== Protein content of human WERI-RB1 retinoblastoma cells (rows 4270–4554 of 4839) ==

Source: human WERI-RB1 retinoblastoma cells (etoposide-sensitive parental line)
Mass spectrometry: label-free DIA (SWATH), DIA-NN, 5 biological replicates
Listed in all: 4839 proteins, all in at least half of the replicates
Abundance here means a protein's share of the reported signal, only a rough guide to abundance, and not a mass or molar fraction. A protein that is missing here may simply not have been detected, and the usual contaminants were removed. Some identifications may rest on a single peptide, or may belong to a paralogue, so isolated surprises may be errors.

rank,gene,accession,description,share (ppm),found_in
4270,CLASRP,Q8N2M8,CLK4-associating serine/arginine rich protein,12,5/5
4271,MEMO1,Q9Y316,Protein MEMO1,12,4/5
4272,TMED1,Q13445,Transmembrane emp24 domain-containing protein 1,12,5/5
4273,STIM1,Q13586,Stromal interaction molecule 1,12,5/5
4274,PIP4P1,Q86T03,"Type 1 phosphatidylinositol 4,5-bisphosphate 4-phosphatase",12,5/5
4275,MYT1L/MYT1/ST18,Q9UL68,Myelin transcription factor 1-like protein,12,5/5
4276,SPG21,Q9NZD8,Maspardin,12,5/5
4277,ODF2,Q5BJF6,Outer dense fiber protein 2,12,4/5
4278,SLC12A4,Q9UP95,Solute carrier family 12 member 4,12,4/5
4279,GPR107,Q5VW38,Protein GPR107,12,5/5
4280,ARHGEF12,Q9NZN5,Rho guanine nucleotide exchange factor 12,12,5/5
4281,CEP85,Q6P2H3,Centrosomal protein of 85 kDa,12,5/5
4282,TTI1,O43156,TELO2-interacting protein 1 homolog,12,5/5
4283,MEN1,O00255,Menin,12,5/5
4284,NMNAT1,Q9HAN9,Nicotinamide/nicotinic acid mononucleotide adenylyltransferase 1,12,5/5
4285,RAD1,O60671,Cell cycle checkpoint protein RAD1,12,5/5
4286,KDM1B,Q8NB78,Lysine-specific histone demethylase 2,12,5/5
4287,DICER1,Q9UPY3,Endoribonuclease Dicer,12,5/5
4288,ZC3H7A,Q8IWR0,Zinc finger CCCH domain-containing protein 7A,12,4/5
4289,MADD,Q8WXG6,MAP kinase-activating death domain protein,12,5/5
4290,DSG2,Q14126,Desmoglein-2,12,5/5
4291,COMMD3,Q9UBI1,COMM domain-containing protein 3,12,5/5
4292,TDP1,Q9NUW8,Tyrosyl-DNA phosphodiesterase 1,12,4/5
4293,FBXL15,Q9H469,F-box/LRR-repeat protein 15,12,4/5
4294,BDH1,Q02338,"D-beta-hydroxybutyrate dehydrogenase, mitochondrial",12,4/5
4295,GMEB2,Q9UKD1,Glucocorticoid modulatory element-binding protein 2,12,4/5
4296,DNAAF5,Q86Y56,Dynein axonemal assembly factor 5,12,5/5
4297,ZWILCH,Q9H900,Protein zwilch homolog,12,5/5
4298,VPS11,Q9H270,Vacuolar protein sorting-associated protein 11 homolog,12,5/5
4299,UGT8,Q16880,2-hydroxyacylsphingosine 1-beta-galactosyltransferase,12,4/5
4300,MTOR,P42345,Serine/threonine-protein kinase mTOR,12,4/5
4301,RNF14,Q9UBS8,E3 ubiquitin-protein ligase RNF14,12,4/5
4302,ZNF830,Q96NB3,Zinc finger protein 830,12,5/5
4303,N4BP2,Q86UW6,NEDD4-binding protein 2,12,4/5
4304,SFXN4,Q6P4A7,Sideroflexin-4,12,4/5
4305,RMND1,Q9NWS8,Required for meiotic nuclear division protein 1 homolog,12,5/5
4306,LIMD2,Q9BT23,LIM domain-containing protein 2,12,5/5
4307,ZNF143,P52747,Zinc finger protein 143,12,4/5
4308,IPO13,O94829,Importin-13,12,5/5
4309,RBFA,Q8N0V3,"Putative ribosome-binding factor A, mitochondrial",12,5/5
4310,SLC39A7,Q92504,Zinc transporter SLC39A7,12,5/5
4311,PNPO,Q9NVS9,Pyridoxine-5'-phosphate oxidase,12,5/5
4312,EPS8,Q12929,Epidermal growth factor receptor kinase substrate 8,12,4/5
4313,TSEN54,Q7Z6J9,tRNA-splicing endonuclease subunit Sen54,12,5/5
4314,COG2,Q14746,Conserved oligomeric Golgi complex subunit 2,12,4/5
4315,LPCAT2,Q7L5N7,Lysophosphatidylcholine acyltransferase 2,12,5/5
4316,KNTC1,P50748,Kinetochore-associated protein 1,12,5/5
4317,P4HTM,Q9NXG6,Transmembrane prolyl 4-hydroxylase,12,4/5
4318,CRB2,Q5IJ48,Protein crumbs homolog 2,12,5/5
4319,METTL13,Q8N6R0,eEF1A lysine and N-terminal methyltransferase,12,5/5
4320,GFER,P55789,FAD-linked sulfhydryl oxidase ALR,12,5/5
4321,CTCFL/CTCF,Q8NI51,Transcriptional repressor CTCFL,12,5/5
4322,KDSR,Q06136,3-ketodihydrosphingosine reductase,12,4/5
4323,UTP11,Q9Y3A2,Probable U3 small nucleolar RNA-associated protein 11,12,5/5
4324,BRPF1/BRPF3,P55201,Peregrin,12,5/5
4325,SBNO1/SBNO2,A3KN83,Protein strawberry notch homolog 1,12,4/5
4326,SEC24D,O94855,Protein transport protein Sec24D,12,4/5
4327,PREX1,Q8TCU6,"Phosphatidylinositol 3,4,5-trisphosphate-dependent Rac exchanger 1 protein",12,4/5
4328,CALCOCO2,Q13137,Calcium-binding and coiled-coil domain-containing protein 2,12,5/5
4329,CCDC88A,Q3V6T2,Girdin,12,5/5
4330,KYAT1,Q16773,Kynurenine--oxoglutarate transaminase 1,12,4/5
4331,SCO2,O43819,"Protein SCO2 homolog, mitochondrial",12,5/5
4332,OXR1,Q8N573,Oxidation resistance protein 1,12,5/5
4333,USP3,Q9Y6I4,Ubiquitin carboxyl-terminal hydrolase 3,12,5/5
4334,MPC2,O95563,Mitochondrial pyruvate carrier 2,12,4/5
4335,GALC,P54803,Galactocerebrosidase,12,4/5
4336,SRFBP1,Q8NEF9,Serum response factor-binding protein 1,12,4/5
4337,C17orf75,Q9HAS0,Protein Njmu-R1,12,4/5
4338,ROMO1,P60602,Reactive oxygen species modulator 1,12,4/5
4339,EMC4,Q5J8M3,ER membrane protein complex subunit 4,12,4/5
4340,RBSN,Q9H1K0,Rabenosyn-5,12,3/5
4341,SYPL1,Q16563,Synaptophysin-like protein 1,12,4/5
4342,GPBP1,Q86WP2,Vasculin,12,5/5
4343,C1orf50,Q9BV19,Uncharacterized protein C1orf50,12,5/5
4344,STK26,Q9P289,Serine/threonine-protein kinase 26,12,5/5
4345,PYCR3,Q53H96,Pyrroline-5-carboxylate reductase 3,11,5/5
4346,MDK,P21741,Midkine,11,5/5
4347,KIF15,Q9NS87,Kinesin-like protein KIF15,11,5/5
4348,CAPN2,P17655,Calpain-2 catalytic subunit,11,5/5
4349,VHL,P40337,von Hippel-Lindau disease tumor suppressor,11,4/5
4350,MVD,P53602,Diphosphomevalonate decarboxylase,11,5/5
4351,E2F4,Q16254,Transcription factor E2F4,11,5/5
4352,TBC1D1,Q86TI0,TBC1 domain family member 1,11,4/5
4353,NSUN4,Q96CB9,5-cytosine rRNA methyltransferase NSUN4,11,5/5
4354,WARS2,Q9UGM6,"Tryptophan--tRNA ligase, mitochondrial",11,4/5
4355,NUP42,O15504,Nucleoporin NUP42,11,5/5
4356,PAXIP1,Q6ZW49,PAX-interacting protein 1,11,5/5
4357,CHGA,P10645,Chromogranin-A,11,5/5
4358,AHNAK,Q09666,Neuroblast differentiation-associated protein AHNAK,11,3/5
4359,PHF3,Q92576,PHD finger protein 3,11,5/5
4360,COMMD10,Q9Y6G5,COMM domain-containing protein 10,11,4/5
4361,GGA2,Q9UJY4,ADP-ribosylation factor-binding protein GGA2,11,4/5
4362,CSNK1D,P48730,Casein kinase I isoform delta,11,5/5
4363,GCHFR,P30047,GTP cyclohydrolase 1 feedback regulatory protein,11,5/5
4364,MED7,O43513,Mediator of RNA polymerase II transcription subunit 7,11,4/5
4365,NACAD,O15069,NAC-alpha domain-containing protein 1,11,5/5
4366,DHRS4L1/DHRS4,P0CG22,Putative dehydrogenase/reductase SDR family member 4-like 1,11,4/5
4367,INTS10,Q9NVR2,Integrator complex subunit 10,11,5/5
4368,PLEKHO2,Q8TD55,Pleckstrin homology domain-containing family O member 2,11,5/5
4369,ATP6V1G2,O95670,V-type proton ATPase subunit G 2,11,5/5
4370,NSUN5,Q96P11,28S rRNA (cytosine-C(5))-methyltransferase,11,4/5
4371,DMAC2L,Q99766,"ATP synthase subunit s, mitochondrial",11,5/5
4372,DAB2IP,Q5VWQ8,Disabled homolog 2-interacting protein,11,5/5
4373,OTUD4,Q01804,OTU domain-containing protein 4,11,5/5
4374,PDPR,Q8NCN5,"Pyruvate dehydrogenase phosphatase regulatory subunit, mitochondrial",11,3/5
4375,SIRT3,Q9NTG7,"NAD-dependent protein deacetylase sirtuin-3, mitochondrial",11,4/5
4376,MTF2,Q9Y483,Metal-response element-binding transcription factor 2,11,4/5
4377,CRELD1,Q96HD1,Protein disulfide isomerase CRELD1,11,4/5
4378,MED14,O60244,Mediator of RNA polymerase II transcription subunit 14,11,5/5
4379,ENDOG,Q14249,"Endonuclease G, mitochondrial",11,5/5
4380,MAEA,Q7L5Y9,E3 ubiquitin-protein transferase MAEA,11,4/5
4381,DNAAF10,Q96MX6,Dynein axonemal assembly factor 10,11,3/5
4382,RBM19,Q9Y4C8,Probable RNA-binding protein 19,11,5/5
4383,IFT27,Q9BW83,Intraflagellar transport protein 27 homolog,11,5/5
4384,LRSAM1,Q6UWE0,E3 ubiquitin-protein ligase LRSAM1,11,4/5
4385,IBA57,Q5T440,"Iron-sulfur cluster assembly factor IBA57, mitochondrial",11,5/5
4386,NCAPG2,Q86XI2,Condensin-2 complex subunit G2,11,4/5
4387,CNIH4,Q9P003,Protein cornichon homolog 4,11,4/5
4388,PTRH2,Q9Y3E5,"Peptidyl-tRNA hydrolase 2, mitochondrial",11,4/5
4389,DNAJB14,Q8TBM8,DnaJ homolog subfamily B member 14,11,5/5
4390,NAA40,Q86UY6,N-alpha-acetyltransferase 40,11,5/5
4391,PIAS3/PIAS2,Q9Y6X2,E3 SUMO-protein ligase PIAS3,11,5/5
4392,TRAFD1,O14545,TRAF-type zinc finger domain-containing protein 1,11,5/5
4393,UQCC1,Q9NVA1,Ubiquinol-cytochrome c reductase complex assembly factor 1,11,4/5
4394,KIAA0319L,Q8IZA0,Dyslexia-associated protein KIAA0319-like protein,11,4/5
4395,UTP6,Q9NYH9,U3 small nucleolar RNA-associated protein 6 homolog,11,4/5
4396,ELOA,Q14241,Elongin-A,11,5/5
4397,ASMTL,O95671,Probable bifunctional dTTP/UTP pyrophosphatase/methyltransferase protein,11,5/5
4398,ROR2,Q01974,Tyrosine-protein kinase transmembrane receptor ROR2,11,4/5
4399,USP16,Q9Y5T5,Ubiquitin carboxyl-terminal hydrolase 16,11,4/5
4400,TTYH3,Q9C0H2,Protein tweety homolog 3,11,5/5
4401,ARAP1,Q96P48,"Arf-GAP with Rho-GAP domain, ANK repeat and PH domain-containing protein 1",11,4/5
4402,WDR45B,Q5MNZ6,WD repeat domain phosphoinositide-interacting protein 3,11,5/5
4403,LEMD3,Q9Y2U8,Inner nuclear membrane protein Man1,11,5/5
4404,PLEKHA7,Q6IQ23,Pleckstrin homology domain-containing family A member 7,11,4/5
4405,CDKN2AIPNL,Q96HQ2,CDKN2AIP N-terminal-like protein,11,4/5
4406,TIMM22,Q9Y584,Mitochondrial import inner membrane translocase subunit Tim22,11,5/5
4407,GKAP1,Q5VSY0,G kinase-anchoring protein 1,11,5/5
4408,UBXN4,Q92575,UBX domain-containing protein 4,11,4/5
4409,BAG3,O95817,BAG family molecular chaperone regulator 3,11,5/5
4410,SH3BP1/BARGIN,Q9Y3L3,SH3 domain-binding protein 1,11,5/5
4411,KATNIP,O60303,Katanin-interacting protein,11,5/5
4412,SLC35F6,Q8N357,Solute carrier family 35 member F6,11,5/5
4413,STX5,Q13190,Syntaxin-5,11,5/5
4414,SMYD5,Q6GMV2,Protein-lysine N-trimethyltransferase SMYD5,11,5/5
4415,SFXN2,Q96NB2,Sideroflexin-2,10,4/5
4416,CDC23,Q9UJX2,Cell division cycle protein 23 homolog,10,3/5
4417,SDHAF4,Q5VUM1,"Succinate dehydrogenase assembly factor 4, mitochondrial",10,5/5
4418,CCDC32,Q9BV29,Coiled-coil domain-containing protein 32,10,5/5
4419,USE1,Q9NZ43,Vesicle transport protein USE1,10,5/5
4420,ATE1,O95260,Arginyl-tRNA--protein transferase 1,10,5/5
4421,PPL,O60437,Periplakin,10,4/5
4422,ARMC8,Q8IUR7,Armadillo repeat-containing protein 8,10,5/5
4423,CRADD,P78560,Death domain-containing protein CRADD,10,5/5
4424,PIK3R4,Q99570,Phosphoinositide 3-kinase regulatory subunit 4,10,5/5
4425,COQ9,O75208,"Ubiquinone biosynthesis protein COQ9, mitochondrial",10,4/5
4426,CDC45,O75419,Cell division control protein 45 homolog,10,4/5
4427,TTI2,Q6NXR4,TELO2-interacting protein 2,10,5/5
4428,LSR,Q86X29,Lipolysis-stimulated lipoprotein receptor,10,5/5
4429,BRD9,Q9H8M2,Bromodomain-containing protein 9,10,5/5
4430,GEMIN4,P57678,Gem-associated protein 4,10,5/5
4431,MRPL14,Q6P1L8,Large ribosomal subunit protein uL14m,10,5/5
4432,MON2,Q7Z3U7,Protein MON2 homolog,10,5/5
4433,TES,Q9UGI8,Testin,10,5/5
4434,AP1S1/AP1S2,P61966,AP-1 complex subunit sigma-1A,10,4/5
4435,ABCD3,P28288,ATP-binding cassette sub-family D member 3,10,4/5
4436,SEPTIN6,Q14141,Septin-6,10,5/5
4437,ZNHIT3,Q15649,Zinc finger HIT domain-containing protein 3,10,4/5
4438,CNTNAP1,P78357,Contactin-associated protein 1,10,4/5
4439,NKAP,Q8N5F7,NF-kappa-B-activating protein,10,3/5
4440,JCHAIN,P01591,Immunoglobulin J chain,10,4/5
4441,ITPR3,Q14573,"Inositol 1,4,5-trisphosphate-gated calcium channel ITPR3",10,4/5
4442,TNFRSF10B,O14763,Tumor necrosis factor receptor superfamily member 10B,10,5/5
4443,ATG5,Q9H1Y0,Autophagy protein 5,10,5/5
4444,SPECC1L,Q69YQ0,Cytospin-A,10,5/5
4445,PAK1IP1,Q9NWT1,p21-activated protein kinase-interacting protein 1,10,4/5
4446,INTS2,Q9H0H0,Integrator complex subunit 2,10,3/5
4447,NHSL1,Q5SYE7,NHS-like protein 1,10,4/5
4448,CGNL1,Q0VF96,Cingulin-like protein 1,10,5/5
4449,SETD2,Q9BYW2,Histone-lysine N-methyltransferase SETD2,9.9,3/5
4450,NOM1,Q5C9Z4,Nucleolar MIF4G domain-containing protein 1,9.9,5/5
4451,RAP2B,P61225,Ras-related protein Rap-2b,9.9,5/5
4452,RAD51AP1,Q96B01,RAD51-associated protein 1,9.9,5/5
4453,ASCC1,Q8N9N2,Activating signal cointegrator 1 complex subunit 1,9.9,5/5
4454,XPO4,Q9C0E2,Exportin-4,9.9,5/5
4455,VPS16,Q9H269,Vacuolar protein sorting-associated protein 16 homolog,9.9,4/5
4456,ANKRD54,Q6NXT1,Ankyrin repeat domain-containing protein 54,9.9,4/5
4457,COQ8B,Q96D53,"Atypical kinase COQ8B, mitochondrial",9.9,4/5
4458,VMP1,Q96GC9,Vacuole membrane protein 1,9.8,4/5
4459,SEZ6,Q53EL9,Seizure protein 6 homolog,9.8,5/5
4460,TRPV2,Q9Y5S1,Transient receptor potential cation channel subfamily V member 2,9.8,3/5
4461,MSL2,Q9HCI7,E3 ubiquitin-protein ligase MSL2,9.8,4/5
4462,PKIB,Q9C010,cAMP-dependent protein kinase inhibitor beta,9.8,5/5
4463,ALG2,Q9H553,"Alpha-1,3/1,6-mannosyltransferase ALG2",9.8,4/5
4464,ELP3,Q9H9T3,Elongator complex protein 3,9.8,3/5
4465,PI4KA,P42356,Phosphatidylinositol 4-kinase alpha,9.8,4/5
4466,ZCCHC3,Q9NUD5,Zinc finger CCHC domain-containing protein 3,9.8,4/5
4467,DENND10/DENND10P1,Q8TCE6,DENN domain-containing protein 10,9.8,4/5
4468,SEC61G,P60059,Protein transport protein Sec61 subunit gamma,9.7,4/5
4469,LPIN1,Q14693,Phosphatidate phosphatase LPIN1,9.7,4/5
4470,RBMX2,Q9Y388,"RNA-binding motif protein, X-linked 2",9.7,5/5
4471,TNIP1,Q15025,TNFAIP3-interacting protein 1,9.7,5/5
4472,NHEJ1,Q9H9Q4,Non-homologous end-joining factor 1,9.7,5/5
4473,NCAPD3,P42695,Condensin-2 complex subunit D3,9.7,4/5
4474,MFSD10,Q14728,Major facilitator superfamily domain-containing protein 10,9.7,5/5
4475,PPP4R3B,Q5MIZ7,Serine/threonine-protein phosphatase 4 regulatory subunit 3B,9.7,3/5
4476,WRAP53,Q9BUR4,Telomerase Cajal body protein 1,9.7,5/5
4477,TBC1D10B,Q4KMP7,TBC1 domain family member 10B,9.7,5/5
4478,ERLEC1,Q96DZ1,Endoplasmic reticulum lectin 1,9.7,4/5
4479,MED27,Q6P2C8,Mediator of RNA polymerase II transcription subunit 27,9.7,4/5
4480,MYO7A,Q13402,Unconventional myosin-VIIa,9.7,4/5
4481,SMPD1,P17405,Sphingomyelin phosphodiesterase,9.7,3/5
4482,PLOD3,O60568,Multifunctional procollagen lysine hydroxylase and glycosyltransferase LH3,9.6,5/5
4483,SPATS2L,Q9NUQ6,SPATS2-like protein,9.6,5/5
4484,OVCA2,Q8WZ82,Esterase OVCA2,9.6,3/5
4485,ARPC1B,O15143,Actin-related protein 2/3 complex subunit 1B,9.6,5/5
4486,ZBTB34,Q8NCN2,Zinc finger and BTB domain-containing protein 34,9.6,5/5
4487,LYRM4,Q9HD34,LYR motif-containing protein 4,9.5,5/5
4488,IMPACT,Q9P2X3,Protein IMPACT,9.5,5/5
4489,RNF170,Q96K19,E3 ubiquitin-protein ligase RNF170,9.5,4/5
4490,FGFR1OP2,Q9NVK5,FGFR1 oncogene partner 2,9.5,5/5
4491,CDK16,Q00536,Cyclin-dependent kinase 16,9.5,5/5
4492,TRIM26,Q12899,Tripartite motif-containing protein 26,9.5,5/5
4493,MEAK7,Q6P9B6,MTOR-associated protein MEAK7,9.5,5/5
4494,PARP2,Q9UGN5,Poly [ADP-ribose] polymerase 2,9.5,5/5
4495,SPAST,Q9UBP0,Spastin,9.4,3/5
4496,NKIRAS2,Q9NYR9,NF-kappa-B inhibitor-interacting Ras-like protein 2,9.4,3/5
4497,KCT2,Q8NC54,Keratinocyte-associated transmembrane protein 2,9.4,5/5
4498,DPF3,Q92784,Zinc finger protein DPF3,9.4,5/5
4499,MTPAP,Q9NVV4,"Poly(A) RNA polymerase, mitochondrial",9.4,4/5
4500,COG5,Q9UP83,Conserved oligomeric Golgi complex subunit 5,9.4,4/5
4501,AHDC1,Q5TGY3,Transcription factor Gibbin,9.3,5/5
4502,ZCCHC17,Q9NP64,Zinc finger CCHC domain-containing protein 17,9.3,3/5
4503,ARSA,P15289,Arylsulfatase A,9.3,4/5
4504,COMMD1,Q8N668,COMM domain-containing protein 1,9.3,5/5
4505,DMXL2,Q8TDJ6,DmX-like protein 2,9.3,4/5
4506,ZFYVE16,Q7Z3T8,Zinc finger FYVE domain-containing protein 16,9.3,5/5
4507,ZNF592,Q92610,Zinc finger protein 592,9.3,5/5
4508,BUD23,O43709,18S rRNA (guanine-N(7))-methyltransferase,9.3,5/5
4509,DNAJB12,Q9NXW2,DnaJ homolog subfamily B member 12,9.3,4/5
4510,NDRG2,Q9UN36,Protein NDRG2,9.2,5/5
4511,HIF1AN,Q9NWT6,Hypoxia-inducible factor 1-alpha inhibitor,9.2,5/5
4512,NEO1,Q92859,Neogenin,9.2,4/5
4513,SRBD1,Q8N5C6,S1 RNA-binding domain-containing protein 1,9.2,4/5
4514,CRTC2,Q53ET0,CREB-regulated transcription coactivator 2,9.2,5/5
4515,ZNF532,Q9HCE3,Zinc finger protein 532,9.2,5/5
4516,VAV2,P52735,Guanine nucleotide exchange factor VAV2,9.2,5/5
4517,GTF2H5,Q6ZYL4,General transcription factor IIH subunit 5,9.2,5/5
4518,SDHC,Q99643,"Succinate dehydrogenase cytochrome b560 subunit, mitochondrial",9.2,4/5
4519,STX18,Q9P2W9,Syntaxin-18,9.1,4/5
4520,CDC42EP3,Q9UKI2,Cdc42 effector protein 3,9.1,5/5
4521,COMTD1,Q86VU5,Catechol O-methyltransferase domain-containing protein 1,9.1,4/5
4522,MT-ND3,P03897,NADH-ubiquinone oxidoreductase chain 3,9.1,5/5
4523,RNF213,Q63HN8,E3 ubiquitin-protein ligase RNF213,9.1,4/5
4524,ERCC4,Q92889,DNA repair endonuclease XPF,9.1,4/5
4525,IVNS1ABP,Q9Y6Y0,Influenza virus NS1A-binding protein,9.1,5/5
4526,MINDY2,Q8NBR6,Ubiquitin carboxyl-terminal hydrolase MINDY-2,9,3/5
4527,ULK3,Q6PHR2,Serine/threonine-protein kinase ULK3,9,4/5
4528,RIOK3,O14730,Serine/threonine-protein kinase RIO3,9,4/5
4529,GOPC,Q9HD26,Golgi-associated PDZ and coiled-coil motif-containing protein,9,5/5
4530,GPATCH4,Q5T3I0,G patch domain-containing protein 4,8.9,5/5
4531,DGCR8,Q8WYQ5,Microprocessor complex subunit DGCR8,8.9,5/5
4532,DCTN5,Q9BTE1,Dynactin subunit 5,8.9,5/5
4533,PRKCD,Q05655,Protein kinase C delta type,8.9,4/5
4534,SNIP1,Q8TAD8,Smad nuclear-interacting protein 1,8.8,5/5
4535,PINX1,Q96BK5,PIN2/TERF1-interacting telomerase inhibitor 1,8.8,5/5
4536,JUN,P05412,Transcription factor Jun,8.8,5/5
4537,TRAF3IP1,Q8TDR0,TRAF3-interacting protein 1,8.8,3/5
4538,POLRMT,O00411,"DNA-directed RNA polymerase, mitochondrial",8.8,5/5
4539,POLR3E,Q9NVU0,DNA-directed RNA polymerase III subunit RPC5,8.8,5/5
4540,DDX28,Q9NUL7,Probable ATP-dependent RNA helicase DDX28,8.8,5/5
4541,SENP1,Q9P0U3,Sentrin-specific protease 1,8.8,5/5
4542,SHROOM2,Q13796,Protein Shroom2,8.7,5/5
4543,FMN2,Q9NZ56,Formin-2,8.7,5/5
4544,ABCC1,P33527,Multidrug resistance-associated protein 1,8.7,4/5
4545,GXYLT1,Q4G148,Glucoside xylosyltransferase 1,8.7,5/5
4546,RNF115,Q9Y4L5,E3 ubiquitin-protein ligase RNF115,8.7,3/5
4547,RPP30,P78346,Ribonuclease P protein subunit p30,8.7,5/5
4548,SLC39A1,Q9NY26,Zinc transporter ZIP1,8.7,5/5
4549,ANKLE2,Q86XL3,Ankyrin repeat and LEM domain-containing protein 2,8.7,5/5
4550,APLP1,P51693,Amyloid beta precursor like protein 1,8.6,4/5
4551,FAM234B,A2RU67,Protein FAM234B,8.6,5/5
4552,PBLD,P30039,Phenazine biosynthesis-like domain-containing protein,8.6,4/5
4553,SPRYD4,Q8WW59,SPRY domain-containing protein 4,8.6,3/5
4554,BRAT1,Q6PJG6,Integrator complex assembly factor BRAT1,8.6,4/5